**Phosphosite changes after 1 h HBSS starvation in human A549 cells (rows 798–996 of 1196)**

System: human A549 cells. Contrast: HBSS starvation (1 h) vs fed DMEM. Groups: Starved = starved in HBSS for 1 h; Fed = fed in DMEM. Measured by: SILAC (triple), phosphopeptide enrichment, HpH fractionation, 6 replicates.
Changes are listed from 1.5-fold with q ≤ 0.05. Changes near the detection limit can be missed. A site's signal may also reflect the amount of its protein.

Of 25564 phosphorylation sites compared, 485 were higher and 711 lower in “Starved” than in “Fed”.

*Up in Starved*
- SMARCA2 S588 [P51531]; 1.9x, q=0.02
- EDC4 S6 [Q6P2E9]; 1.9x, q=0.04
- CEP131 S78 [Q9UPN4]; 1.9x, q=0.03
- STRN S227 [O43815]; 1.9x, q=0.02
- LIMA1 S726 [Q9UHB6]; 1.9x, q=0.04
- AMIGO2 S443 [Q86SJ2]; 1.9x, q=0.04
- MTCL1 S1791 [Q9Y4B5]; 1.9x, q=0.04
- SMARCA2 S591 [P51531]; 1.9x, q=0.05
- LIMCH1 S297 [Q9UPQ0]; 1.9x, q=0.03
- SAFB2 S109 [Q14151]; 1.9x, q=0.04
- ILKAP S13 [Q9H0C8]; 1.9x, q=0.05
- DNAJC2 S47 [Q99543]; 1.9x, q=0.04
- KIDINS220 S1359 [Q9ULH0]; 1.9x, q=0.05
- MRTFA S114 [Q969V6]; 1.9x, q=0.04
- BRAT1 S582 [Q6PJG6]; 1.9x, q=0.05
- PPP1R2 S122 [P41236]; 1.9x, q=0.05
- AHNAK S4520 [Q09666]; 1.9x, q=0.04
- DOCK10 S1257 [Q96BY6]; 1.9x, q=0.05
- SPAG1 S423 [Q07617]; 1.9x, q=0.05
- ABL2 S671 [P42684]; 1.9x, q=0.05
- SHC1 S139 [P29353]; 1.9x, q=0.04
- RHBDF2 S90 [Q6PJF5]; 1.9x, q=0.04
- EZH2 S362 [Q15910]; 1.9x, q=0.03
- NBN S397 [O60934]; 1.9x, q=0.03
- AKAP13 S1895 [Q12802]; 1.8x, q=0.05
- PACS1 S534 [Q6VY07]; 1.8x, q=0.03
- ANP32A T15 [P39687]; 1.8x, q=0.04
- RPS6KA4 S745 [O75676]; 1.8x, q=0.04
- FNBP1L S295 [Q5T0N5]; 1.8x, q=0.05
- ACIN1 S825 [Q9UKV3]; 1.8x, q=0.04
- DCAF6 S336 [Q58WW2]; 1.8x, q=0.03
- CAMSAP2 S464 [Q08AD1]; 1.8x, q=0.04
- SMAP S17 [O00193]; 1.8x, q=0.05
- FRMD8 S439 [Q9BZ67]; 1.8x, q=0.05
- SKP1 T131 [P63208]; 1.8x, q=0.04
- TANC2 S5 [Q9HCD6]; 1.8x, q=0.05
- RIF1 S1688 [Q5UIP0]; 1.8x, q=0.04
- LYSMD2 S24 [Q8IV50]; 1.8x, q=0.05
- PCYT1A S331 [P49585]; 1.8x, q=0.05
- TMF1 S928 [P82094]; 1.8x, q=0.04
- SMAP S147 [O00193]; 1.8x, q=0.05
- NUCKS1 S204 [Q9H1E3]; 1.8x, q=0.05
- BOD1L1 S2815 [Q8NFC6]; 1.8x, q=0.04
- ATG9A S675 [Q7Z3C6]; 1.8x, q=0.03
- SLC39A10 T536 [Q9ULF5]; 1.8x, q=0.05
- PLEKHA7 S604 [Q6IQ23]; 1.8x, q=0.05
- KDM3B S1253 [Q7LBC6]; 1.8x, q=0.05
- FOXK2 S239 [Q01167]; 1.8x, q=0.05
- SAFB2 S513 [Q14151]; 1.8x, q=0.04
- YEATS2 S465 [Q9ULM3]; 1.8x, q=0.03
- RESF1 S1708 [Q9HCM1]; 1.7x, q=0.05
- WDR47 S312 [O94967]; 1.7x, q=0.03
- NFRKB S494 [Q6P4R8]; 1.7x, q=0.04
- SUB1 S118 [P53999]; 1.7x, q=0.04
- NHS S271 [Q6T4R5]; 1.7x, q=0.04
- PKP3 S123 [Q9Y446]; 1.7x, q=0.05
- ATG2A S762 [Q2TAZ0]; 1.7x, q=0.05
- C17orf75 S8 [Q9HAS0]; 1.7x, q=0.04
- NECAP1 T211 [Q8NC96]; 1.7x, q=0.04
- GTF2I S16 [P78347]; 1.7x, q=0.04
- ARHGDIA S24 [P52565]; 1.7x, q=0.04
- EPB41L2 T89 [O43491]; 1.7x, q=0.04
- CCDC124 S141 [Q96CT7]; 1.7x, q=0.05
- CCDC86 T65 [Q9H6F5]; 1.7x, q=0.05
- EIF4G1 S1092 [Q04637]; 1.7x, q=0.04
- CARS1 S307 [P49589]; 1.7x, q=0.04
- CLSPN S958 [Q9HAW4]; 1.7x, q=0.04
- ATP2B3 S1124 [Q16720]; 1.7x, q=0.04
- ATP2B2 S1150 [Q01814]; 1.7x, q=0.04
- CEP170 S359 [Q5SW79]; 1.7x, q=0.03
- ITGA3 S1042 [P26006]; 1.7x, q=0.05
- IL4R S336 [P24394]; 1.7x, q=0.04
- CCDC88A S1702 [Q3V6T2]; 1.7x, q=0.04
- SLBP S20 [Q14493]; 1.7x, q=0.04
- ABLIM1 S452 [O14639]; 1.7x, q=0.04
- UNG T60 [P13051]; 1.7x, q=0.05
- ANP32B T244 [Q92688]; 1.7x, q=0.05
- RPRD2 T482 [Q5VT52]; 1.7x, q=0.04
- KIDINS220 S1362 [Q9ULH0]; 1.7x, q=0.04
- RB1CC1 S624 [Q8TDY2]; 1.7x, q=0.04
- SNRNP70 S410 [P08621]; 1.7x, q=0.04
- MARK2 S571 [Q7KZI7]; 1.7x, q=0.05
- EIF6 S239 [P56537]; 1.7x, q=0.04
- DENND5A T1079 [Q6IQ26]; 1.6x, q=0.05
- OTUD4 S1023 [Q01804]; 1.6x, q=0.04
- TNKS1BP1 S1620 [Q9C0C2]; 1.6x, q=0.05
- TMPO T74 [P42166]; 1.5x, q=0.05

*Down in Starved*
- NUMA1 S1862 [Q14980]; 2x, q=0.01
- AUP1 T367 [Q9Y679]; 2x, q=0.02
- RAI1 S1431 [Q7Z5J4]; 2x, q=0.02
- CHAF1A S873 [Q13111]; 2x, q=0.009
- AHNAK T5415 [Q09666]; 2x, q=0.03
- JAG1 T1189 [P78504]; 2x, q=0.05
- NOLC1 S397 [Q14978]; 2x, q=0.01
- SCAF11 S1170 [Q99590]; 2x, q=0.04
- MTDH T143 [Q86UE4]; 2x, q=0.02
- TRIM24 S654 [O15164]; 2x, q=0.01
- UHRF1 S639 [Q96T88]; 2x, q=0.01
- VTI1B T103 [Q9UEU0]; 2x, q=0.02
- SELENOS S140 [Q9BQE4]; 2x, q=0.01
- MIS18BP1 S860 [Q6P0N0]; 2x, q=0.02
- RACGAP1 T277 [Q9H0H5]; 2x, q=0.04
- AHCTF1 S2212 [Q8WYP5]; 1.9x, q=0.02
- PRR11 T165 [Q96HE9]; 1.9x, q=0.02
- SON S1952 [P18583]; 1.9x, q=0.03
- MAP7 T673 [Q14244]; 1.9x, q=0.05
- ASPM S280 [Q8IZT6]; 1.9x, q=0.04
- KIF18A T706 [Q8NI77]; 1.9x, q=0.02
- NOLC1 T188 [Q14978]; 1.9x, q=0.02
- TRNP1 S217 [Q6NT89]; 1.9x, q=0.02
- RSL1D1 T423 [O76021]; 1.9x, q=0.03
- LARP4B S398 [Q92615]; 1.9x, q=0.02
- CABLES1 S168 [Q8TDN4]; 1.9x, q=0.05
- SMC6 S11 [Q96SB8]; 1.9x, q=0.05
- VEZF1 S197 [Q14119]; 1.9x, q=0.05
- RPS3 T242 [P23396]; 1.9x, q=0.02
- ATAD5 T590 [Q96QE3]; 1.9x, q=0.04
- MACO1 S648 [Q8N5G2]; 1.9x, q=0.02
- HMGA1 S36 [P17096]; 1.9x, q=0.02
- H1-3 T147 [P16402]; 1.9x, q=0.02
- SLC4A7 S150 [Q9Y6M7]; 1.9x, q=0.03
- PDLIM1 S130 [O00151]; 1.9x, q=0.04
- TPX2 T338 [Q9ULW0]; 1.9x, q=0.02
- MKI67 T1017 [P46013]; 1.9x, q=0.03
- NCKAP5L S477 [Q9HCH0]; 1.9x, q=0.04
- FKBP15 S356 [Q5T1M5]; 1.9x, q=0.04
- EHBP1 S964 [Q8NDI1]; 1.9x, q=0.02
- NSD1 S752 [Q96L73]; 1.9x, q=0.03
- ELOVL5 S285 [Q9NYP7]; 1.9x, q=0.03
- ANKRD11 S834 [Q6UB99]; 1.9x, q=0.02
- ARHGEF28 S758 [Q8N1W1]; 1.9x, q=0.04
- PHIP T1480 [Q8WWQ0]; 1.9x, q=0.03
- TOP2B S1236 [Q02880]; 1.9x, q=0.02
- APC S1100 [P25054]; 1.9x, q=0.02
- CBX5 S92 [P45973]; 1.9x, q=0.02
- PRRC2A S1386 [P48634]; 1.9x, q=0.05
- KIF4A S1038 [O95239]; 1.9x, q=0.04
- KNOP1 S387 [Q1ED39]; 1.9x, q=0.01
- STIM2 S523 [Q9P246]; 1.9x, q=0.03
- PXN S137 [P49023]; 1.9x, q=0.04
- TLK1 S105 [Q9UKI8]; 1.9x, q=0.04
- APTX S135 [Q7Z2E3]; 1.9x, q=0.03
- DBN1 T331 [Q16643]; 1.9x, q=0.03
- H1-5 T11 [P16401]; 1.9x, q=0.04
- ATAD5 S86 [Q96QE3]; 1.9x, q=0.02
- DEPDC5 S579 [O75140]; 1.9x, q=0.02
- HCN2 S754 [Q9UL51]; 1.9x, q=0.04
- CDCA2 S98 [Q69YH5]; 1.9x, q=0.02
- DSN1 S77 [Q9H410]; 1.9x, q=0.04
- FOXK2 S398 [Q01167]; 1.9x, q=0.02
- SON S2011 [P18583]; 1.9x, q=0.04
- WDR72 S1053 [Q3MJ13]; 1.9x, q=0.02
- PRKAA2 S377 [P54646]; 1.9x, q=0.03
- MYBBP1A S1243 [Q9BQG0]; 1.9x, q=0.04
- SPP1 S310 [P10451]; 1.9x, q=0.02
- CTNND1 T906 [O60716]; 1.9x, q=0.01
- SNX19 S705 [Q92543]; 1.9x, q=0.05
- CDCA3 T70 [Q99618]; 1.8x, q=0.02
- MED26 S361 [O95402]; 1.8x, q=0.01
- MYBBP1A S1290 [Q9BQG0]; 1.8x, q=0.01
- COX17 S7 [Q14061]; 1.8x, q=0.01
- MKI67 T1383 [P46013]; 1.8x, q=0.01
- CCNL1 T325 [Q9UK58]; 1.8x, q=0.02
- SMNDC1 S201 [O75940]; 1.8x, q=0.04
- MIER1 S377 [Q8N108]; 1.8x, q=0.03
- JPT1 S115 [Q9UK76]; 1.8x, q=0.03
- CHAF1A S71 [Q13111]; 1.8x, q=0.03
- MYC S359 [P01106]; 1.8x, q=0.04
- GATAD2A S114 [Q86YP4]; 1.8x, q=0.04
- ZNF185 S307 [O15231]; 1.8x, q=0.04
- TCF25 T106 [Q9BQ70]; 1.8x, q=0.04
- ATXN2L S390 [Q8WWM7]; 1.8x, q=0.02
- TNKS1BP1 S14 [Q9C0C2]; 1.8x, q=0.05
- RASAL2 S736 [Q9UJF2]; 1.8x, q=0.04
- STIM1 S519 [Q13586]; 1.8x, q=0.01
- SEPTIN9 T142 [Q9UHD8]; 1.8x, q=0.03
- UACA S410 [Q9BZF9]; 1.8x, q=0.04
- FOXK2 S373 [Q01167]; 1.8x, q=0.03
- KIAA1671 S1312 [Q9BY89]; 1.8x, q=0.04
- SRSF5 S248 [Q13243]; 1.8x, q=0.05
- CDC27 S435 [P30260]; 1.8x, q=0.03
- H1-3 T18 [P16402]; 1.8x, q=0.02
- MICAL3 S984 [Q7RTP6]; 1.8x, q=0.02
- GOLGB1 S3135 [Q14789]; 1.8x, q=0.03
- GTF3C2 S132 [Q8WUA4]; 1.8x, q=0.04
- KIF20B T560 [Q96Q89]; 1.8x, q=0.04
- NFE2L2 S433 [Q16236]; 1.8x, q=0.04
- ATRX S930 [P46100]; 1.8x, q=0.02
- EIF4G1 T207 [Q04637]; 1.8x, q=0.03
- CDC20 T106 [Q12834]; 1.8x, q=0.04
- SLC4A2 T183 [P04920]; 1.8x, q=0.02
- SUPT6H T1523 [Q7KZ85]; 1.8x, q=0.04
- SPHK2 S414 [Q9NRA0]; 1.8x, q=0.03
- SLX4 S1170 [Q8IY92]; 1.8x, q=0.03
- PHRF1 S1032 [Q9P1Y6]; 1.8x, q=0.04
- SLC4A7 S233 [Q9Y6M7]; 1.8x, q=0.02
- PCM1 S380 [Q15154]; 1.8x, q=0.05
- MAP4K4 S811 [O95819]; 1.8x, q=0.04
- TOR1AIP1 S315 [Q5JTV8]; 1.8x, q=0.02